# Triticum aestivum LOC123121360, Uncharacterized protein [A0A3B6MRH1]

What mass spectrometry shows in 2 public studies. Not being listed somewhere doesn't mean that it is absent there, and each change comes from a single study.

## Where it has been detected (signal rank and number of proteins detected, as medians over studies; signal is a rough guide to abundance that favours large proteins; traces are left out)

- root; rank 1200 of 6100 (1 study)
- leaf; rank 2200 of 4100 (1 study)

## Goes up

- leaves of hydroponically grown wheat seedlings (cultivar Leningradskaya 6); drought (20% PEG-6000, 8 days) vs control: 1.6× (n=3)